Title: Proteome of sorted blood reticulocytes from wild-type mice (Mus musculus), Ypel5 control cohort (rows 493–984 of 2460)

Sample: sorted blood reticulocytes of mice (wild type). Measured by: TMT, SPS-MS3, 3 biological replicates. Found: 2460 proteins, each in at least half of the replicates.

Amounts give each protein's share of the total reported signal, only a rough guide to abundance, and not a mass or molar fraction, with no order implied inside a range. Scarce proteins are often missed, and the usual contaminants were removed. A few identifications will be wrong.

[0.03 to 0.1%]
1700037H04Rik (RIKEN cDNA 1700037H04 gene); A2m (Alpha-2-macroglobulin-P); Aak1 (AP2-associated protein kinase 1); Abcf2 (ATP-binding cassette sub-family F member 2); Abraxas2 (BRISC complex subunit Abraxas 2); Acaca (Acetyl-CoA carboxylase 1); Acadl (Long-chain specific acyl-CoA dehydrogenase, mitochondrial); Acat2 (Acetyl-CoA acetyltransferase, cytosolic).
Acly (ATP-citrate synthase); Aco1 (Cytoplasmic aconitate hydratase); Aco2 (Aconitate hydratase, mitochondrial); Acp1 (Low molecular weight phosphotyrosine protein phosphatase); Acta2 (Actin, aortic smooth muscle); Acyp1 (Acylphosphatase); Ada (Adenosine deaminase); Add3 (Gamma-adducin).
Adprs (ADP-ribosylhydrolase ARH3); Agfg1 (Arf-GAP domain and FG repeat-containing protein 1); Agfg2 (Arf-GAP domain and FG repeat-containing protein 2); Agl (4-alpha-glucanotransferase); Ago1 (Protein argonaute-1); Ahcyl2 (Putative adenosylhomocysteinase 3); Ahsp (Alpha-hemoglobin-stabilizing protein); Ak2 (Adenylate kinase 2, mitochondrial).
Akap13 (A-kinase anchor protein 13); Akr7a2 (Aflatoxin B1 aldehyde reductase member 2); Aldh2 (Aldehyde dehydrogenase, mitochondrial); Aldh7a1 (Alpha-aminoadipic semialdehyde dehydrogenase); Ampd3 (AMP deaminase); Anxa5 (Annexin A5); Anxa7 (Annexin); Ap1m1 (AP-1 complex subunit mu-1).
Ap3d1 (AP-3 complex subunit delta-1); Ap4b1 (AP-4 complex subunit beta-1); Apip (Methylthioribulose-1-phosphate dehydratase); Apoa1 (Apolipoprotein A-I); Arcn1 (Coatomer subunit delta); Arf6 (ADP-ribosylation factor 6); Arhgap1 (Rho GTPase-activating protein 1); Arhgap21 (Rho GTPase-activating protein 21).
Arhgdia (Rho GDP-dissociation inhibitor 1); Arpc3 (Actin-related protein 2/3 complex subunit 3); Arpc5l (Actin-related protein 2/3 complex subunit 5-like protein); Asap1 (Arf-GAP with SH3 domain, ANK repeat and PH domain-containing protein 1); Ass1 (Argininosuccinate synthase); Ate1 (Arginyl-tRNA--protein transferase 1); Atg4b (Cysteine protease); Atg7 (Ubiquitin-like modifier-activating enzyme ATG7).
Atic (Bifunctional purine biosynthesis protein ATIC); Atp5f1c (ATP synthase F(1) complex subunit gamma, mitochondrial); Atp5pb (ATP synthase peripheral stalk subunit b, mitochondrial); Atp6v0a1 (V-type proton ATPase 116 kDa subunit a 1); Atp6v1b2 (V-type proton ATPase subunit B, brain isoform); Atp6v1c1 (V-type proton ATPase subunit C 1); Atp6v1h (V-type proton ATPase subunit H); Atxn2l (Ataxin-2-like protein).
Aven (Cell death regulator Aven); Babam2 (BRISC and BRCA1-A complex member 2); Bag1 (BAG family molecular chaperone regulator 1); Bag2 (BAG family molecular chaperone regulator 2); Bag5 (BAG family molecular chaperone regulator 5); Bag6 (Large proline-rich protein BAG6); Bcas3 (Breast carcinoma-amplified sequence 3 homolog); Birc6 (Dual E2 ubiquitin-conjugating enzyme/E3 ubiquitin-protein ligase BIRC6).
Bsdc1 (BSD domain-containing protein 1); Bsg (Basigin); Btf3 (Transcription factor BTF3); Btf3l4 (Transcription factor BTF3 homolog 4); Bzw1 (Basic leucine zipper and W2 domain-containing protein 1); C1qbp (Complement component 1 Q subcomponent-binding protein, mitochondrial); Capza1 (F-actin-capping protein subunit alpha); Casp3 (Caspase-3).
Ccdc6 (Coiled-coil domain-containing protein 6); Ccndbp1 (Cyclin-D1-binding protein 1); Cd2ap (CD2-associated protein); Cdan1 (Codanin-1); Cdc23 (Cell division cycle protein 23 homolog); Cdc42 (Cell division control protein 42 homolog); Cdk2 (Cyclin-dependent kinase 2); Cep135 (Centrosomal protein of 135 kDa).
Cfl1 (Cofilin-1); Cfl2 (Cofilin-2); Chmp2a (Charged multivesicular body protein 2a); Clic1 (Chloride intracellular channel protein 1); Clint1 (Clathrin interactor 1); Clip1 (CAP-Gly domain-containing linker protein 1); Cluh (Clustered mitochondria protein homolog); Cnbp (CCHC-type zinc finger nucleic acid binding protein).
Cnot10 (CCR4-NOT transcription complex subunit 10); Cnot2 (CCR4-NOT transcription complex subunit 2); Col1a1 (Collagen alpha-1(I) chain); Comt (Catechol O-methyltransferase); Copb1 (Coatomer subunit beta); Copb2 (Coatomer subunit beta'); Cops2 (COP9 signalosome complex subunit 2); Cops4 (COP9 signalosome complex subunit 4).
Cops5 (COP9 signalosome complex subunit 5); Cops8 (COP9 signalosome complex subunit 8); Coro1b (Coronin-1B); Coro1c (Coronin-1C); Cpne2 (Copine-2); Crlf3 (Cytokine receptor-like factor 3); Cse1l (Exportin-2); Csk (Tyrosine-protein kinase CSK).
Csl (Citrate synthase); Csrp1 (Cysteine and glycine-rich protein 1); Ctsb (Cathepsin B); Ctsd (Cathepsin D); Cttn (Src substrate cortactin); Cul5 (Cullin-5); Cyb5a (Cytochrome b5); Dap (Death-associated protein 1).
Dbnl (Drebrin-like protein); Dbr1 (Lariat debranching enzyme); Dcaf12 (DDB1- and CUL4-associated factor 12); Dctn2 (Dynactin subunit 2); Dcun1d1 (DCN1-like protein 1); Ddt (D-dopachrome decarboxylase); Ddx1 (ATP-dependent RNA helicase DDX1); Ddx20 (Probable ATP-dependent RNA helicase DDX20).
Dennd4a (DENN/MADD domain-containing 4A); Dennd4c (DENN domain-containing protein 4C); Dhrs11 (Dehydrogenase/reductase SDR family member 11); Dhx29 (ATP-dependent RNA helicase DHX29); Dhx30 (ATP-dependent RNA helicase DHX30); Dhx9 (DEAH box protein 9); Diaph1 (Protein diaphanous homolog 1); Dlst (Dihydrolipoyllysine-residue succinyltransferase component of 2-oxoglutarate dehydrogenase complex, mitochondrial).
Dmxl1 (DmX-like protein 1); Dnaja1 (DnaJ homolog subfamily A member 1); Dnaja2 (DnaJ homolog subfamily A member 2); Dnajb1 (DnaJ homolog subfamily B member 1); Dnpep (Aspartyl aminopeptidase); Dop1b (Protein DOP1B); Dph7 (Diphthine methyltransferase); Dpysl2 (Dihydropyrimidinase-related protein 2).
Dtx3l (E3 ubiquitin-protein ligase DTX3L); Dtymk (Thymidylate kinase); Dut (Deoxyuridine 5'-triphosphate nucleotidohydrolase); Dyrk1a (Dual-specificity kinase); Eci1 (Enoyl-CoA delta isomerase 1, mitochondrial); Edc4 (Enhancer of mRNA-decapping protein 4); Edf1 (Endothelial differentiation-related factor 1); Eef1b (Elongation factor 1-beta).
Eef2k (Eukaryotic elongation factor 2 kinase); Eefsec (Selenocysteine-specific elongation factor); Efhd2 (EF-hand domain-containing protein D2); Ehbp1l1 (EH domain-binding protein 1-like protein 1); Ehd4 (EH domain-containing protein 4); Eif1ax (Eukaryotic translation initiation factor 1A, X-chromosomal); Eif2b4 (Translation initiation factor eIF-2B subunit delta); Eif3f (Eukaryotic translation initiation factor 3 subunit F).
Eif4a1 (Eukaryotic initiation factor 4A-I); Eif4a2 (Eukaryotic initiation factor 4A-II); Eif4b (Eukaryotic translation initiation factor 4B); Eif4g2 (Eukaryotic translation initiation factor 4 gamma 2); Eif5a (Eukaryotic translation initiation factor 5A-1); Eloc (Elongin-C); Eno3 (Beta-enolase); Epb41l2 (Band 4.1-like protein 2).
Epg5 (Ectopic P granules protein 5 homolog); Eri3 (ERI1 exoribonuclease 3); Erp44 (Endoplasmic reticulum resident protein 44); Etfa (Electron transfer flavoprotein subunit alpha, mitochondrial); Exoc5 (Exocyst complex component 5); Exoc6 (Exocyst complex component); Fabp5 (Fatty acid-binding protein 5); Farsa (Phenylalanine--tRNA ligase alpha subunit).
Fbxo30 (F-box only protein 30); Fbxo9 (F-box only protein 9); Fcho2 (F-BAR domain only protein 2); Fh (Fumarate hydratase, mitochondrial); Fkbp4 (Peptidyl-prolyl cis-trans isomerase FKBP4); Fmr1 (Synaptic functional regulator FMR1); Fn3krp (Ketosamine-3-kinase); Fnta (Protein farnesyltransferase/geranylgeranyltransferase type-1 subunit alpha).
Fryl (FRY-like transcription coactivator); Fth1 (Ferritin heavy chain); Fxr1 (RNA-binding protein FXR1); G3bp2 (Ras GTPase-activating protein-binding protein 2); Ganab (Neutral alpha-glucosidase AB); Gba1 (Lysosomal acid glucosylceramidase); Gclm (Glutamate--cysteine ligase regulatory subunit); Gdi1 (Rab GDP dissociation inhibitor alpha).
Gemin5 (Gem-associated protein 5); Glrx3 (Glutaredoxin-3); Gls (Glutaminase kidney isoform, mitochondrial); Gm20390 (Nucleoside diphosphate kinase); Gm20431 (Predicted gene 20431); Gm9774 (Predicted pseudogene 9774); Gmds (GDP-mannose 4,6 dehydratase); Gnpda1 (Glucosamine-6-phosphate deaminase 1).
Got2 (Aspartate aminotransferase, mitochondrial); Gpx4 (Phospholipid hydroperoxide glutathione peroxidase GPX4); Gsr (Glutathione reductase, mitochondrial); Gss (Glutathione synthetase); Hadhb (Trifunctional enzyme subunit beta, mitochondrial); Hagh (Hydroxyacylglutathione hydrolase, mitochondrial); Hcfc1 (Host cell factor 1); Hectd1 (HECT-type E3 ubiquitin transferase).
Herc6 (E3 ISG15--protein ligase Herc6); Hk1 (Hexokinase-1); Hnrnpab (Heterogeneous nuclear ribonucleoprotein A/B); Hnrnpr (Heterogeneous nuclear ribonucleoprotein R); Hnrnpu (Heterogeneous nuclear ribonucleoprotein U); Hspa14 (Heat shock 70 kDa protein 14); Hspa4l (Heat shock 70 kDa protein 4L); Hspa5 (Endoplasmic reticulum chaperone BiP).
Hspbp1 (Hsp70-binding protein 1); Hspe1 (10 kDa heat shock protein, mitochondrial); Ibtk (Inhibitor of Bruton tyrosine kinase); Idh3a (Isocitrate dehydrogenase); Idh3b (Isocitrate dehydrogenase); Idh3g (Isocitrate dehydrogenase [NAD] subunit gamma 1, mitochondrial); Ifi47 (GTP-binding protein); Igbp1 (Immunoglobulin-binding protein 1).
Immt (MICOS complex subunit Mic60); Inpp5b (Type II inositol 1,4,5-trisphosphate 5-phosphatase); Inpp5d (Phosphatidylinositol 3,4,5-trisphosphate 5-phosphatase 1); Ipo11 (Importin-11); Ipo4 (Importin-4); Isg15 (Ubiquitin-like protein ISG15); Itsn2 (Intersectin-2); Kif13b (Kinesin family member 13B).
Klhl25 (Kelch-like protein 25); Lamtor2 (Ragulator complex protein LAMTOR2); Larp4b (La-related protein 4B); Limd1 (LIM domain-containing protein 1); Lpin2 (Phosphatidate phosphatase); Lypla2 (Acyl-protein thioesterase 2); Man2c1 (Alpha-mannosidase 2C1); Map1s (Microtubule-associated protein 1S).
Map2k5 (Dual specificity mitogen-activated protein kinase kinase 5); Map4k5 (Mitogen-activated protein kinase kinase kinase kinase 5); Mapre1 (Microtubule-associated protein RP/EB family member 1); Mark2 (Serine/threonine-protein kinase MARK2); Mark3 (Non-specific serine/threonine protein kinase); Mcts1 (Malignant T-cell-amplified sequence 1); Metap1 (Methionine aminopeptidase 1); Mgll (Monoglyceride lipase).
Micall2 (MICAL-like protein 2); Mif (Macrophage migration inhibitory factor); Mob2 (MOB kinase activator 2); Msn (Moesin); Mtap (S-methyl-5'-thioadenosine phosphorylase); Mtmr3 (Phosphatidylinositol-3,5-bisphosphate 3-phosphatase MTMR3); Mvp (Major vault protein); Mydgf (Myeloid-derived growth factor).
Myg1 (MYG1 exonuclease); Myh10 (Myosin-10); Naa25 (N-alpha-acetyltransferase 25, NatB auxiliary subunit); Naa50 (N-alpha-acetyltransferase 50); Naca (Nascent polypeptide-associated complex subunit alpha, muscle-specific form); Nadk2 (NAD kinase 2, mitochondrial); Nampt (Nicotinamide phosphoribosyltransferase); Nans (N-acetylneuraminate-9-phosphate synthase).
Nap1l4 (Nap1l4 protein); Napa (Alpha-soluble NSF attachment protein); Naprt (Nicotinate phosphoribosyltransferase); Nars1 (Asparagine--tRNA ligase, cytoplasmic); Ncaph (Condensin complex subunit 2); Ncoa7 (Nuclear receptor coactivator 7); Ndufa4 (Cytochrome c oxidase subunit NDUFA4); Ndufs6 (NADH dehydrogenase [ubiquinone] iron-sulfur protein 6, mitochondrial).
Necap2 (Adaptin ear-binding coat-associated protein 2); Nemf (Ribosome quality control complex subunit NEMF); Nit1 (Deaminated glutathione amidase); Nit2 (Omega-amidase NIT2); Nmral1 (NmrA-like family domain-containing protein 1); Nploc4 (Nuclear protein localization protein 4 homolog); Nsfl1c (NSFL1 cofactor p47); Nt5c2 (Cytosolic purine 5'-nucleotidase).
Nudcd1 (NudC domain-containing protein 1); Nup214 (Nuclear pore complex protein Nup214); Nup93 (Nuclear pore complex protein Nup93); Oas3 (2'-5'-oligoadenylate synthase 3); Ogdh (2-oxoglutarate dehydrogenase complex component E1); Ogfr (Opioid growth factor receptor); Osbp (Oxysterol-binding protein 1); Otub2 (Ubiquitinyl hydrolase 1).
Pabpc1 (Polyadenylate-binding protein 1); Pacs1 (Phosphofurin acidic cluster sorting protein 1); Paics (Bifunctional phosphoribosylaminoimidazole carboxylase/phosphoribosylaminoimidazole succinocarboxamide synthetase); Pak2 (Serine/threonine-protein kinase PAK 2); Park7 (Parkinson disease protein 7 homolog); Parp9 (Protein mono-ADP-ribosyltransferase PARP9); Parvb (Beta-parvin); Pck2 (Phosphoenolpyruvate carboxykinase (GTP)).
Pcnp (PEST proteolytic signal-containing nuclear protein); Pdap1 (28 kDa heat- and acid-stable phosphoprotein); Pdcd10 (Programmed cell death protein 10); Pdcd2 (Programmed cell death protein 2); Pde4d (Phosphodiesterase); Pdhb (Pyruvate dehydrogenase E1 component subunit beta, mitochondrial); Pdia2 (Protein disulfide-isomerase A2); Pebp1 (Phosphatidylethanolamine-binding protein 1).
Pfas (Phosphoribosylformylglycinamidine synthase); Pfdn5 (Prefoldin subunit 5); Pfkl (ATP-dependent 6-phosphofructokinase, liver type); Pgam1 (Phosphoglycerate mutase 1); Pgd (6-phosphogluconate dehydrogenase, decarboxylating); Pgls (6-phosphogluconolactonase); Pgm2l1 (Glucose 1,6-bisphosphate synthase); Phb2 (Prohibitin-2).
Phospho1 (Phosphoethanolamine/phosphocholine phosphatase); Pin1 (Peptidyl-prolyl cis-trans isomerase NIMA-interacting 1); Pip4k2a (Phosphatidylinositol 5-phosphate 4-kinase type-2 alpha); Pip4k2c (Phosphatidylinositol 5-phosphate 4-kinase type-2 gamma); Pitpna (Phosphatidylinositol transfer protein alpha isoform); Pla2g4c (Cytosolic phospholipase A2 gamma); Ppat (Amidophosphoribosyltransferase); Ppil1 (Peptidyl-prolyl cis-trans isomerase-like 1).
Ppme1 (Protein phosphatase methylesterase 1); Ppp1ca (Serine/threonine-protein phosphatase PP1-alpha catalytic subunit); Ppp2cb (Serine/threonine-protein phosphatase 2A catalytic subunit beta isoform); Ppp2r1b (Serine/threonine-protein phosphatase 2A 65 kDa regulatory subunit A beta isoform); Ppp2r5b (Serine/threonine-protein phosphatase 2A 56 kDa regulatory subunit beta isoform); Ppp2r5d (Serine/threonine-protein phosphatase 2A 56 kDa regulatory subunit); Ppp6r1 (Serine/threonine-protein phosphatase 6 regulatory subunit 1); Ppp6r3 (Serine/threonine-protein phosphatase 6 regulatory subunit 3).
Prdx3 (Thioredoxin-dependent peroxide reductase, mitochondrial); Prdx4 (Peroxiredoxin-4); Prkab1 (5'-AMP-activated protein kinase subunit beta-1); Prkag1 (5'-AMP-activated protein kinase subunit gamma-1); Prkar2b (cAMP-dependent protein kinase type II-beta regulatory subunit); Prmt1 (Protein arginine N-methyltransferase 1); Prmt5 (Protein arginine N-methyltransferase 5); Prps1 (Ribose-phosphate pyrophosphokinase 1).
Prrc1 (Protein PRRC1); Prrc2a (Protein PRRC2A); Prxl2a (Peroxiredoxin-like 2 activated in M-CSF stimulated monocytes); Psat1 (Phosphoserine aminotransferase); Psma3 (Proteasome subunit alpha type-3); Psma6 (Proteasome subunit alpha type-6); Psma7 (Proteasome subunit alpha type-7); Psmc3 (26S proteasome regulatory subunit 6A).
Psmd10 (26S proteasome non-ATPase regulatory subunit 10); Psmd14 (26S proteasome non-ATPase regulatory subunit 14); Psmd5 (26S proteasome non-ATPase regulatory subunit 5); Psmd7 (26S proteasome non-ATPase regulatory subunit 7); Psmd9 (26S proteasome non-ATPase regulatory subunit 9); Psme3 (Proteasome activator complex subunit 3); Psmf1 (Proteasome inhibitor PI31 subunit); Psmg2 (Proteasome assembly chaperone 2).
Ptges3 (Prostaglandin E synthase 3); Ptma (Prothymosin alpha); Ptpa (Serine/threonine-protein phosphatase 2A activator); Ptpn12 (Tyrosine-protein phosphatase non-receptor type 12); Q8C5K5 (Uncharacterized protein CXorf38 homolog); Qdpr (Dihydropteridine reductase); Rab11b (Ras-related protein Rab-11B); Rab3gap2 (Rab3 GTPase-activating protein non-catalytic subunit).
Rab3il1 (Guanine nucleotide exchange factor for Rab-3A); Rabep1 (Rab GTPase-binding effector protein 1); Rabgap1 (Rab GTPase-activating protein 1); Rabgap1l (Rab GTPase-activating protein 1-like); Rabggta (Geranylgeranyl transferase type-2 subunit alpha); Rad23a (UV excision repair protein RAD23 homolog A); Rangap1 (Ran GTPase-activating protein 1); Rb1cc1 (RB1-inducible coiled-coil protein 1).
Rbbp7 (Histone-binding protein RBBP7); Rfesd (Rieske domain-containing protein); Rheb (GTP-binding protein Rheb); Rhog (Rho-related GTP-binding protein RhoG); Rida (2-iminobutanoate/2-iminopropanoate deaminase); Rpl10 (Large ribosomal subunit protein uL16); Rpl13 (Large ribosomal subunit protein eL13); Rpl15 (Large ribosomal subunit protein eL15).
Rpl17 (Large ribosomal subunit protein uL22); Rpl23 (Large ribosomal subunit protein uL14); Rpl26 (Large ribosomal subunit protein uL24); Rpl28 (Large ribosomal subunit protein eL28); Rpl32 (Large ribosomal subunit protein eL32); Rpl35a (Large ribosomal subunit protein eL33); Rps13 (Small ribosomal subunit protein uS15); Rps14 (Small ribosomal subunit protein uS11).
Rps15 (Small ribosomal subunit protein uS19); Rps15a (Small ribosomal subunit protein uS8); Rps16 (Small ribosomal subunit protein uS9); Rps19 (Small ribosomal subunit protein eS19); Rps20 (Small ribosomal subunit protein uS10); Rps25 (Small ribosomal subunit protein eS25); Rps28 (Small ribosomal subunit protein eS28); Rps5 (Small ribosomal subunit protein uS7).
Rps6ka1 (Non-specific serine/threonine protein kinase); Ruvbl1 (RuvB-like 1); Sacs (Sacsin); Scrn3 (Secernin-3); Sdhb (Succinate dehydrogenase [ubiquinone] iron-sulfur subunit, mitochondrial); Sec23b (Protein transport protein Sec23B); Septin8 (Septin-8); Serpinc1 (Antithrombin-III).
Sh3gl1 (Endophilin-A2); Shmt2 (Serine hydroxymethyltransferase, mitochondrial); Skic2 (Superkiller complex protein 2); Skic8 (Superkiller complex protein 8); Slc4a1 (Band 3 anion transport protein); Smap1 (Stromal membrane-associated protein 1); Sms (Spermine synthase); Snap29 (Synaptosomal-associated protein 29).
Snd1 (Staphylococcal nuclease domain-containing protein 1); Snx1 (Sorting nexin-1); Snx5 (Sorting nexin-5); Sod2 (Superoxide dismutase [Mn], mitochondrial); Sorbs1 (Sorbin and SH3 domain-containing protein 1); Sord (Sorbitol dehydrogenase); Spag9 (C-Jun-amino-terminal kinase-interacting protein 4); Srp54 (Signal recognition particle subunit SRP54).
Srp68 (Signal recognition particle subunit SRP68); Srp72 (Signal recognition particle subunit SRP72); Stam (Signal transducing adapter molecule 1); Stat5a (Signal transducer and activator of transcription 5A); Steap3 (Metalloreductase STEAP3); Stmn1 (Stathmin); Stom (Stomatin); Stoml2 (Stomatin-like protein 2, mitochondrial).
Strap (Serine-threonine kinase receptor-associated protein); Suclg1 (Succinate--CoA ligase [ADP/GDP-forming] subunit alpha, mitochondrial); Taf15 (TAF15 RNA polymerase II, TATA box binding protein (TBP)-associated factor); Tagln2 (Transgelin-2); Taok1 (Serine/threonine-protein kinase TAO1); Tardbp (TAR DNA-binding protein 43); Tars3 (Threonine--tRNA ligase 2, cytoplasmic); Tax1bp1 (Tax1-binding protein 1 homolog).
Tbc1d24 (TBC1 domain family member 24); Tbcd (Tubulin-specific chaperone D); Tbcel (Tubulin-specific chaperone cofactor E-like protein); Tbk1 (Serine/threonine-protein kinase TBK1); Tcp1 (T-complex protein 1 subunit alpha); Tifa (TRAF-interacting protein with FHA domain-containing protein A); Tiprl (TIP41-like protein); Tjp1 (Tight junction protein 1).
Tnpo2 (Transportin-2); Tnpo3 (Transportin-3); Tomm70 (Mitochondrial import receptor subunit TOM70); Tpm1 (Tropomyosin alpha-1 chain); Trafd1 (TRAF-type zinc finger domain-containing protein 1); Trak2 (Trafficking protein, kinesin-binding 2); Trappc12 (Trafficking protein particle complex subunit 12); Trappc8 (Trafficking protein particle complex 8).
Trim25 (E3 ubiquitin/ISG15 ligase TRIM25); Trim56 (E3 ubiquitin-protein ligase TRIM56); Trim65 (E3 ubiquitin-protein ligase TRIM65); Trip12 (E3 ubiquitin-protein ligase TRIP12); Tsn (Translin); Ttc1 (Tetratricopeptide repeat protein 1); Tuba1c (Tubulin alpha-1C chain); Tubb3 (Tubulin beta-3 chain).
Tubgcp2 (Gamma-tubulin complex component 2); Txlna (Alpha-taxilin); Txnrd1 (Thioredoxin reductase 1, cytoplasmic); Txnrd2 (Thioredoxin-disulfide reductase); Uba6 (Ubiquitin-like modifier-activating enzyme 6); Ubap2l (Ubiquitin-associated protein 2-like); Ube2h (Ubiquitin-conjugating enzyme E2 H); Ube2l6 (Ubiquitin/ISG15-conjugating enzyme E2 L6).
Ube2z (Ubiquitin-conjugating enzyme E2 Z); Ube3a (Ubiquitin-protein ligase E3A); Ube4b (Ubiquitin conjugation factor E4 B); Ubp1 (Upstream-binding protein 1); Ubqln1 (Ubiquilin-1); Ubqln2 (Ubiquilin-2); Uchl3 (Ubiquitin carboxyl-terminal hydrolase isozyme L3); Uchl5 (Ubiquitin carboxyl-terminal hydrolase isozyme L5).
Ufd1 (Ubiquitin recognition factor in ER-associated degradation protein 1); Ulk1 (Serine/threonine-protein kinase); Uqcrh (Cytochrome b-c1 complex subunit 6, mitochondrial); Uros (Uroporphyrinogen-III synthase); Uso1 (General vesicular transport factor p115); Usp14 (Ubiquitin carboxyl-terminal hydrolase 14); Usp19 (Ubiquitin carboxyl-terminal hydrolase 19); Usp4 (Ubiquitin carboxyl-terminal hydrolase 4).
Usp47 (Ubiquitin carboxyl-terminal hydrolase 47); Vbp1 (Prefoldin subunit 3); Vim (Vimentin); Vps33a (Vacuolar protein sorting-associated protein 33A); Vwa5a (von Willebrand factor A domain-containing protein 5A); Wdr37 (WD repeat-containing protein 37); Wdr44 (WD repeat-containing protein 44); Wdr45 (WD repeat domain phosphoinositide-interacting protein 4).
Wdr6 (tRNA (34-2'-O)-methyltransferase regulator WDR6); Wdr77 (Methylosome protein WDR77); Wwp2 (NEDD4-like E3 ubiquitin-protein ligase WWP2); Xpo5 (Exportin-5); Ybx3 (Y-box-binding protein 3); Yod1 (Ubiquitin thioesterase OTU1); Ythdc2 (3'-5' RNA helicase YTHDC2); Ywhab (14-3-3 protein beta/alpha).
Ywhaq (14-3-3 protein theta); Zc3hav1 (Zinc finger CCCH-type antiviral protein 1); Znfx1 (NFX1-type zinc finger-containing protein 1); Zng1 (Zinc-regulated GTPase metalloprotein activator 1).